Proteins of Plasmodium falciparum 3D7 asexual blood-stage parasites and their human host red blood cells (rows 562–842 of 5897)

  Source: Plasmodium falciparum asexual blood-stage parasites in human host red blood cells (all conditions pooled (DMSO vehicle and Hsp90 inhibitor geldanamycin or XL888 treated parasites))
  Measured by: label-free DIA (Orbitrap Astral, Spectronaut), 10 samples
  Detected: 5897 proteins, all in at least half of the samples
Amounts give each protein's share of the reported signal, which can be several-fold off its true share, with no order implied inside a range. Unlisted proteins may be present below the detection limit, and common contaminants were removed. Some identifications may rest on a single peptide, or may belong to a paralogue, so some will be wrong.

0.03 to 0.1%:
  ABCC4 (ATP-binding cassette sub-family C member 4) from Homo sapiens
  ABCG2 (Broad substrate specificity ATP-binding cassette transporter ABCG2) from Homo sapiens
  Adss (Adenylosuccinate synthetase) from Plasmodium falciparum
  APRT (Adenine phosphoribosyltransferase) from Homo sapiens
  ATIC (Bifunctional purine biosynthesis protein ATIC) from Homo sapiens
  CARHSP1 (Calcium-regulated heat-stable protein 1) from Homo sapiens
  CCT8 (T-complex protein 1 subunit theta) from Homo sapiens
  CTSG (Cathepsin G) from Homo sapiens
  DNM2 (Dynamin-2) from Homo sapiens
  ESYT1 (Extended synaptotagmin-1) from Homo sapiens
  GST (Glutathione S-transferase) from Plasmodium falciparum
  IPO9 (Importin-9) from Homo sapiens
  NRAS (GTPase NRas) from Homo sapiens
  PF3D7_0106300 (Calcium-transporting ATPase) from Plasmodium falciparum
  PF3D7_0213100 (Protein SIS1) from Plasmodium falciparum
  PF3D7_0213700 (Protein FAM136A) from Plasmodium falciparum
  PF3D7_0217900 (HotDog ACOT-type domain-containing protein) from Plasmodium falciparum
  PF3D7_0218500 (Small nuclear ribonucleoprotein Sm D2) from Plasmodium falciparum
  PF3D7_0405400 (Pre-mRNA-processing-splicing factor 8, putative) from Plasmodium falciparum
  PF3D7_0617000 (Mitochondrial import receptor subunit TOM40, putative) from Plasmodium falciparum
  PF3D7_0629200 (DnaJ protein, putative) from Plasmodium falciparum
  PF3D7_0721400 (Rhoptry protein, putative) from Plasmodium falciparum
  PF3D7_0725300 (WD repeat-containing protein) from Plasmodium falciparum
  PF3D7_0811400 (Non-canonical E2 ubiquitin-conjugating enzyme C-terminal domain-containing protein) from Plasmodium falciparum
  PF3D7_0829200 (Prohibitin) from Plasmodium falciparum
  PF3D7_0909800 (Small nuclear ribonucleoprotein Sm D3) from Plasmodium falciparum
  PF3D7_0910100 (Exportin-7, putative) from Plasmodium falciparum
  PF3D7_0919400 (Protein disulfide isomerase) from Plasmodium falciparum
  PF3D7_0922100 (Ubiquitin-like protein, putative) from Plasmodium falciparum
  PF3D7_0926700 (Glutamine-dependent NAD(+) synthetase, putative) from Plasmodium falciparum
  PF3D7_0929200 (RNA-binding protein, putative) from Plasmodium falciparum
  PF3D7_1004400 (RNA-binding protein, putative) from Plasmodium falciparum
  PF3D7_1010600 (Eukaryotic translation initiation factor 2 subunit beta) from Plasmodium falciparum
  PF3D7_1033700 (Bromodomain protein 1) from Plasmodium falciparum
  PF3D7_1106000 (RuvB-like helicase) from Plasmodium falciparum
  PF3D7_1110400 (RNA-binding protein, putative) from Plasmodium falciparum
  PF3D7_1117300 (Uncharacterized protein) from Plasmodium falciparum
  PF3D7_1118500 (Nucleolar protein 56) from Plasmodium falciparum
  PF3D7_1123500 (Golgi protein 2) from Plasmodium falciparum
  PF3D7_1129900 (Major facilitator superfamily-related transporter, putative) from Plasmodium falciparum
  PF3D7_1138500 (Protein phosphatase PPM2) from Plasmodium falciparum
  PF3D7_1142400 (coproporphyrinogen oxidase) from Plasmodium falciparum
  PF3D7_1209200 (U6 snRNA-associated Sm-like protein LSm7, putative) from Plasmodium falciparum
  PF3D7_1213700 (DNA-directed RNA polymerases I, II, and III subunit RPABC3) from Plasmodium falciparum
  PF3D7_1224500 (Histone chaperone ASF1, putative) from Plasmodium falciparum
  PF3D7_1227100 (RNA helicase) from Plasmodium falciparum
  PF3D7_1308200 (Carbamoyl phosphate synthetase) from Plasmodium falciparum
  PF3D7_1311500 (26S protease regulatory subunit 7, putative) from Plasmodium falciparum
  PF3D7_1323600 (Uncharacterized protein) from Plasmodium falciparum
  PF3D7_1328100 (Proteasome subunit beta) from Plasmodium falciparum
  PF3D7_1340600 (RNA lariat debranching enzyme, putative) from Plasmodium falciparum
  PF3D7_1355500 (protein-serine/threonine phosphatase) from Plasmodium falciparum
  PF3D7_1367600 (Ribosome biogenesis protein MRT4, putative) from Plasmodium falciparum
  PF3D7_1409800 (CUGBP Elav-like family member 2, putative) from Plasmodium falciparum
  PF3D7_1416900 (Prefoldin subunit 2, putative) from Plasmodium falciparum
  PF3D7_1420400 (glycine--tRNA ligase) from Plasmodium falciparum
  PF3D7_1438100 (Translocation protein SEC62) from Plasmodium falciparum
  PF3D7_1468100 (Kelch domain-containing protein, putative) from Plasmodium falciparum
  PIEZO1 (Piezo-type mechanosensitive ion channel component 1) from Homo sapiens
  PIP4K2A (Phosphatidylinositol 5-phosphate 4-kinase type-2 alpha) from Homo sapiens
  RAB10 (Ras-related protein Rab-10) from Homo sapiens
  RAB2A (Ras-related protein Rab-2A) from Homo sapiens
  RAB5B (Ras-related protein Rab-5B) from Homo sapiens
  RABGEF1 (Rab5 GDP/GTP exchange factor) from Homo sapiens
  RPL44 (Large ribosomal subunit protein eL42) from Plasmodium falciparum
  SKP1 (S-phase kinase-associated protein 1) from Homo sapiens
  ST13 (Hsc70-interacting protein) from Homo sapiens
  TPI1 (Triosephosphate isomerase) from Homo sapiens
  TUBB2A/TUBB2B (Tubulin beta-2A chain) from Homo sapiens

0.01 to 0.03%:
  ACHE (Acetylcholinesterase) from Homo sapiens
  ACKR1 (Atypical chemokine receptor 1) from Homo sapiens
  ACLY (ATP-citrate synthase) from Homo sapiens
  AGO2 (Protein argonaute-2) from Homo sapiens
  AHCY (Adenosylhomocysteinase) from Homo sapiens
  ART4 (Ecto-ADP-ribosyltransferase 4) from Homo sapiens
  ASAP1 (Arf-GAP with SH3 domain, ANK repeat and PH domain-containing protein 1) from Homo sapiens
  C4A (Complement C4-A) from Homo sapiens
  CAPZA1 (F-actin-capping protein subunit alpha-1) from Homo sapiens
  CBP1 (CX3CL1-binding protein 1) from Plasmodium falciparum
  CCT2 (T-complex protein 1 subunit beta) from Homo sapiens
  CCT4 (T-complex protein 1 subunit delta) from Homo sapiens
  CCT6A (T-complex protein 1 subunit zeta) from Homo sapiens
  CDPK1 (Calcium-dependent protein kinase 1) from Plasmodium falciparum
  CHAMP1 (Chromosome alignment-maintaining phosphoprotein 1) from Homo sapiens
  CK1 (Casein kinase I) from Plasmodium falciparum
  CMPK1 (UMP-CMP kinase) from Homo sapiens
  CSNK1G3 (Casein kinase I isoform gamma-3) from Homo sapiens
  CSNK2A1 (Casein kinase II subunit alpha) from Homo sapiens
  CYB5R3 (NADH-cytochrome b5 reductase 3) from Homo sapiens
  eIF2alpha (Eukaryotic translation initiation factor 2 subunit 1) from Plasmodium falciparum
  EIF4A1 (Eukaryotic initiation factor 4A-I) from Homo sapiens
  EIF5A (Eukaryotic translation initiation factor 5A-1) from Homo sapiens
  EIF6 (Eukaryotic translation initiation factor 6) from Plasmodium falciparum
  ENDOD1 (Endonuclease domain-containing 1 protein) from Homo sapiens
  F11R (Junctional adhesion molecule A) from Homo sapiens
  FN3K (Fructosamine-3-kinase) from Homo sapiens
  GAK (GTP:AMP phosphotransferase) from Plasmodium falciparum
  GAP50 (Glideosome-associated protein 50) from Plasmodium falciparum
  GET3 (ATPase GET3) from Homo sapiens
  GNAS (Guanine nucleotide-binding protein G(s) subunit alpha isoforms short) from Homo sapiens
  GPX1 (Glutathione peroxidase 1) from Homo sapiens
  GSTP1 (Glutathione S-transferase P) from Homo sapiens
  HNRNPK (Heterogeneous nuclear ribonucleoprotein K) from Homo sapiens
  HT1 (Hexose transporter 1) from Plasmodium falciparum
  ICAM4 (Intercellular adhesion molecule 4) from Homo sapiens
  ICP (Falstatin) from Plasmodium falciparum
  KATNAL2 (Katanin p60 ATPase-containing subunit A-like 2) from Homo sapiens
  LIX1L (LIX1-like protein) from Homo sapiens
  LMNA (Prelamin-A/C) from Homo sapiens
  LSM4 (U6 snRNA-associated Sm-like protein LSm4) from Plasmodium falciparum
  MDH1 (Malate dehydrogenase, cytoplasmic) from Homo sapiens
  MPO (Myeloperoxidase) from Homo sapiens
  NCR1 (Niemann-Pick type C1-related protein) from Plasmodium falciparum
  NPLOC4 (Nuclear protein localization protein 4 homolog) from Homo sapiens
  NSF (Vesicle-fusing ATPase) from Homo sapiens
  NUTF2 (Nuclear transport factor 2) from Homo sapiens
  OLA1 (Obg-like ATPase 1) from Homo sapiens
  OXSR1 (Serine/threonine-protein kinase OSR1) from Homo sapiens
  PDX2 (Pyridoxal 5'-phosphate synthase subunit PDX2) from Plasmodium falciparum
  PF3D7_0103200 (Nucleoside transporter 4) from Plasmodium falciparum
  PF3D7_0104500 (Uncharacterized protein) from Plasmodium falciparum
  PF3D7_0109800 (phenylalanine--tRNA ligase) from Plasmodium falciparum
  PF3D7_0114100 (Pfmc-2TM Maurer's cleft two transmembrane protein) from Plasmodium falciparum
  PF3D7_0202400 (Translation-enhancing factor) from Plasmodium falciparum
  PF3D7_0210900 (Uncharacterized protein) from Plasmodium falciparum
  PF3D7_0303300 (DNA-directed RNA polymerases I, II, and III subunit RPABC2, putative) from Plasmodium falciparum
  PF3D7_0303700 (Dihydrolipoamide acetyltransferase component of pyruvate dehydrogenase complex) from Plasmodium falciparum
  PF3D7_0308500 (Activator of Hsp90 ATPase, putative) from Plasmodium falciparum
  PF3D7_0310400 (TVN-junction protein 1) from Plasmodium falciparum
  PF3D7_0317800 (26S proteasome non-ATPase regulatory subunit 9, putative) from Plasmodium falciparum
  PF3D7_0318200 (DNA-directed RNA polymerase subunit) from Plasmodium falciparum
  PF3D7_0402400 (Plasmodium falciparum erythrocyte membrane protein 1 acidic terminal segment domain-containing protein) from Plasmodium falciparum
  PF3D7_0413700 (Lysine decarboxylase-like protein, putative) from Plasmodium falciparum
  PF3D7_0418200 (Eukaryotic translation initiation factor 3 subunit M) from Plasmodium falciparum
  PF3D7_0419800 (60S ribosomal protein L7ae/L30e, putative) from Plasmodium falciparum
  PF3D7_0503800 (60S ribosomal protein L31) from Plasmodium falciparum
  PF3D7_0512200 (Glutathione synthetase) from Plasmodium falciparum
  PF3D7_0514600 (Ribose-5-phosphate isomerase) from Plasmodium falciparum
  PF3D7_0519700 (FoP domain-containing protein, putative) from Plasmodium falciparum
  PF3D7_0523100 (Alpha-MPP) from Plasmodium falciparum
  PF3D7_0530000 (Uncharacterized protein) from Plasmodium falciparum
  PF3D7_0601900 (Uncharacterized protein) from Plasmodium falciparum
  PF3D7_0602200 (MYND-type zinc finger protein, putative) from Plasmodium falciparum
  PF3D7_0604500 (GYF domain-containing protein) from Plasmodium falciparum
  PF3D7_0606700 (Coatomer alpha subunit, putative) from Plasmodium falciparum
  PF3D7_0607400 (G-protein associated signal transduction protein, putative) from Plasmodium falciparum
  PF3D7_0614300 (Major facilitator superfamily-related transporter, putative) from Plasmodium falciparum
  PF3D7_0616800 (Malate:quinone oxidoreductase) from Plasmodium falciparum
  PF3D7_0617200 (Nuclear segregation protein) from Plasmodium falciparum
  PF3D7_0618200 (Eukaryotic translation initiation factor 3 30 kDa subunit) from Plasmodium falciparum
  PF3D7_0622800 (leucine--tRNA ligase) from Plasmodium falciparum
  PF3D7_0628300.1 (Choline/ethanolaminephosphotransferase, putative) from Plasmodium falciparum
  PF3D7_0629100 (nicotinate phosphoribosyltransferase) from Plasmodium falciparum
  PF3D7_0705400 (DNA helicase) from Plasmodium falciparum
  PF3D7_0708100 (DNA-directed RNA polymerases I, II, and III subunit RPABC5, putative) from Plasmodium falciparum
  PF3D7_0709700 (Prodrug activation and resistance esterase) from Plasmodium falciparum
  PF3D7_0730900 (EMP1-trafficking protein) from Plasmodium falciparum
  PF3D7_0801000 (Plasmodium RESA N-terminal domain-containing protein) from Plasmodium falciparum
  PF3D7_0806800 (V-type proton ATPase subunit a, putative) from Plasmodium falciparum
  PF3D7_0807600 (Uncharacterized protein) from Plasmodium falciparum
  PF3D7_0810500 (Protein phosphatase PPM7, putative) from Plasmodium falciparum
  PF3D7_0811600 (Uncharacterized protein) from Plasmodium falciparum
  PF3D7_0815200 (Importin subunit beta, putative) from Plasmodium falciparum
  PF3D7_0822300 (Small nuclear ribonucleoprotein G) from Plasmodium falciparum
  PF3D7_0903400 (ATP-dependent RNA helicase DDX60, putative) from Plasmodium falciparum
  PF3D7_0906600 (Zinc finger protein, putative) from Plasmodium falciparum
  PF3D7_0907400 (ATP-dependent protease ATPase subunit ClpY) from Plasmodium falciparum
  PF3D7_0912400 (Alkaline phosphatase, putative) from Plasmodium falciparum
  PF3D7_0918900 (glutamate--cysteine ligase) from Plasmodium falciparum
  PF3D7_0919100 (DnaJ protein, putative) from Plasmodium falciparum
  PF3D7_0933600 (Mitochondrial-processing peptidase subunit beta, putative) from Plasmodium falciparum
  PF3D7_0935800 (Cytoadherence linked asexual protein 9) from Plasmodium falciparum
  PF3D7_1007700 (AP2 domain transcription factor AP2-I) from Plasmodium falciparum
  PF3D7_1008800 (Nucleolar protein 5, putative) from Plasmodium falciparum
  PF3D7_1010300 (Succinate dehydrogenase subunit 4, putative) from Plasmodium falciparum
  PF3D7_1010700 (Dolichyl-phosphate-mannose--protein mannosyltransferase, putative) from Plasmodium falciparum
  PF3D7_1011700 (UV excision repair protein RAD23) from Plasmodium falciparum
  PF3D7_1012900 (Autophagy-related protein 18) from Plasmodium falciparum
  PF3D7_1014700 (Prohibitin) from Plasmodium falciparum
  PF3D7_1021600 (deoxyribose-phosphate aldolase) from Plasmodium falciparum
  PF3D7_1021900 (PHAX domain-containing protein, putative) from Plasmodium falciparum
  PF3D7_1023900 (Chromodomain-helicase-DNA-binding protein 1 homolog, putative) from Plasmodium falciparum
  PF3D7_1024800 (Exported protein 3) from Plasmodium falciparum
  PF3D7_1028400 (Ribosome production factor 2 homolog) from Plasmodium falciparum
  PF3D7_1036900 (Uncharacterized protein) from Plasmodium falciparum
  PF3D7_1037100 (pyruvate kinase) from Plasmodium falciparum
  PF3D7_1040300 (Rifin) from Plasmodium falciparum
  PF3D7_1121100 (Rhoptry protein) from Plasmodium falciparum
  PF3D7_1125500 (Small nuclear ribonucleoprotein Sm D1) from Plasmodium falciparum
  PF3D7_1127100 (Deoxyuridine 5'-triphosphate nucleotidohydrolase) from Plasmodium falciparum
  PF3D7_1128000.2 (Uncharacterized protein) from Plasmodium falciparum
  PF3D7_1128100 (Prefoldin subunit 5, putative) from Plasmodium falciparum
  PF3D7_1132300 (Nucleic acid binding protein, putative) from Plasmodium falciparum
  PF3D7_1134800 (Coatomer subunit delta) from Plasmodium falciparum
  PF3D7_1135400 (Uncharacterized protein) from Plasmodium falciparum
  PF3D7_1144500 (SUMO-activating enzyme subunit 1) from Plasmodium falciparum
  PF3D7_1203900 (E2 ubiquitin-conjugating enzyme) from Plasmodium falciparum
  PF3D7_1220900 (Heterochromatin protein 1) from Plasmodium falciparum
  PF3D7_1223100 (cAMP-dependent protein kinase regulatory subunit) from Plasmodium falciparum
  PF3D7_1224000 (GTP cyclohydrolase 1) from Plasmodium falciparum
  PF3D7_1226900 (Parasitophorous vacuolar protein 2) from Plasmodium falciparum
  PF3D7_1231100 (Ras-related protein Rab-2) from Plasmodium falciparum
  PF3D7_1235700 (ATP synthase subunit beta) from Plasmodium falciparum
  PF3D7_1244600 (ADP-ribosylation factor GTPase-activating protein) from Plasmodium falciparum
  PF3D7_1244800 (Translation machinery-associated protein 46, putative) from Plasmodium falciparum
  PF3D7_1246800 (Signal recognition particle receptor subunit beta) from Plasmodium falciparum
  PF3D7_1252100 (Rhoptry neck protein 3) from Plasmodium falciparum
  PF3D7_1304100 (DNA ligase) from Plasmodium falciparum
  PF3D7_1306600 (V-type proton ATPase subunit H) from Plasmodium falciparum
  PF3D7_1312600 (2-oxoisovalerate dehydrogenase subunit alpha) from Plasmodium falciparum
  PF3D7_1312700 (Uncharacterized protein) from Plasmodium falciparum
  PF3D7_1317100 (DNA helicase) from Plasmodium falciparum
  PF3D7_1320800 (dihydrolipoyllysine-residue succinyltransferase) from Plasmodium falciparum
  PF3D7_1333800 (Voldacs domain-containing protein, putative) from Plasmodium falciparum
  PF3D7_1336900 (tryptophan--tRNA ligase) from Plasmodium falciparum
  PF3D7_1341900 (V-type proton ATPase subunit D, putative) from Plasmodium falciparum
  PF3D7_1343700 (Kelch protein K13) from Plasmodium falciparum
  PF3D7_1347700 (ethanolamine-phosphate cytidylyltransferase) from Plasmodium falciparum
  PF3D7_1361600 (Fe-S assembly protein IscX, putative) from Plasmodium falciparum
  PF3D7_1364800 (DNA-directed RNA polymerases I, II, and III subunit RPABC1, putative) from Plasmodium falciparum
  PF3D7_1365500 (Aminomethyltransferase, mitochondrial, putative) from Plasmodium falciparum
  PF3D7_1368200 (ABC transporter E family member 1, putative) from Plasmodium falciparum
  PF3D7_1368600 (Mitochondrial import inner membrane translocase subunit) from Plasmodium falciparum
  PF3D7_1369500 (Uncharacterized protein) from Plasmodium falciparum
  PF3D7_1401800 (Choline kinase) from Plasmodium falciparum
  PF3D7_1407500 (Multifunctional methyltransferase subunit TRM112, putative) from Plasmodium falciparum
  PF3D7_1409100 (Aldo-keto reductase, putative) from Plasmodium falciparum
  PF3D7_1409300 (DNA damage-inducible protein 1, putative) from Plasmodium falciparum
  PF3D7_1414000 (26S proteasome regulatory subunit RPN13, putative) from Plasmodium falciparum
  PF3D7_1414400 (Serine/threonine-protein phosphatase) from Plasmodium falciparum
  PF3D7_1426200 (Protein arginine N-methyltransferase 1) from Plasmodium falciparum
  PF3D7_1434600 (Methionine aminopeptidase 2) from Plasmodium falciparum
  PF3D7_1437200 (Ribonucleoside-diphosphate reductase) from Plasmodium falciparum
  PF3D7_1438000 (Eukaryotic translation initiation factor 2A) from Plasmodium falciparum
  PF3D7_1442100 (Replication factor A protein 3, putative) from Plasmodium falciparum
  PF3D7_1442400 (Transcription factor with AP2 domain(S)) from Plasmodium falciparum
  PF3D7_1444300 (1-acyl-sn-glycerol-3-phosphate acyltransferase, putative) from Plasmodium falciparum
  PF3D7_1445700 (Btz domain-containing protein) from Plasmodium falciparum
  PF3D7_1446600 (Centrin-2) from Plasmodium falciparum
  PF3D7_1447900 (Multidrug resistance protein 2) from Plasmodium falciparum
  PF3D7_1449500 (AP2 domain transcription factor AP2-O5, putative) from Plasmodium falciparum
  PF3D7_1450100 (Signal recognition particle 54 kDa protein) from Plasmodium falciparum
  PF3D7_1451800 (Sortilin) from Plasmodium falciparum
  PF3D7_1457300 (MA3 domain-containing protein, putative) from Plasmodium falciparum
  PF3D7_1458400 (Aminodeoxychorismate lyase) from Plasmodium falciparum
  PF3D7_1459000 (RNA helicase) from Plasmodium falciparum
  PF3D7_1459400 (Uncharacterized protein) from Plasmodium falciparum
  PF3D7_1464700 (V-type proton ATPase subunit) from Plasmodium falciparum
  PF3D7_1468900 (Zinc finger protein, putative) from Plasmodium falciparum
  PF3D7_1473200 (DnaJ protein, putative) from Plasmodium falciparum
  PF92 (Merozoite surface protein P92) from Plasmodium falciparum
  PFD6 (Probable prefoldin subunit 6) from Plasmodium falciparum
  PITHD1 (PITH domain-containing protein 1) from Homo sapiens
  PPP2CB (Serine/threonine-protein phosphatase 2A catalytic subunit beta isoform) from Homo sapiens
  PRKACA (cAMP-dependent protein kinase catalytic subunit alpha) from Homo sapiens
  PRPS1 (Ribose-phosphate pyrophosphokinase 1) from Homo sapiens
  PSMA1 (Proteasome subunit alpha type-1) from Homo sapiens
  PSMA5 (Proteasome subunit alpha type-5) from Homo sapiens
  PSMA7 (Proteasome subunit alpha type-7) from Homo sapiens
  PSMC3 (26S proteasome regulatory subunit 6A) from Homo sapiens
  PTP7 (EMP1 trafficking protein-7) from Plasmodium falciparum
  RAB5C (Ras-related protein Rab-5C) from Homo sapiens
  RANBP1 (Ran-specific GTPase-activating protein) from Homo sapiens
  RNF123 (E3 ubiquitin-protein ligase RNF123) from Homo sapiens
  S100A8 (Protein S100-A8) from Homo sapiens
  SODB (Superoxide dismutase [Fe]) from Plasmodium falciparum
  STIP1 (Stress-induced-phosphoprotein 1) from Homo sapiens
  SVIP (Small VCP/p97-interacting protein) from Homo sapiens
  TARS1 (Threonine--tRNA ligase 1, cytoplasmic) from Homo sapiens
  TCP1 (T-complex protein 1 subunit alpha) from Homo sapiens
  TMT1A (Thiol S-methyltransferase TMT1A) from Homo sapiens
  TXN (Thioredoxin) from Homo sapiens
  UBAC1 (Ubiquitin-associated domain-containing protein 1) from Homo sapiens
  UBE2N (Ubiquitin-conjugating enzyme E2 N) from Homo sapiens
  UBE2O ((E3-independent) E2 ubiquitin-conjugating enzyme) from Homo sapiens
  USP14 (Ubiquitin carboxyl-terminal hydrolase 14) from Homo sapiens
  USP29 (Ubiquitin carboxyl-terminal hydrolase 29) from Homo sapiens
  USP5 (Ubiquitin carboxyl-terminal hydrolase 5) from Homo sapiens
  VCP (Transitional endoplasmic reticulum ATPase) from Homo sapiens
  VTA1 (Vacuolar protein sorting-associated protein VTA1 homolog) from Homo sapiens
  YWHAE (14-3-3 protein epsilon) from Homo sapiens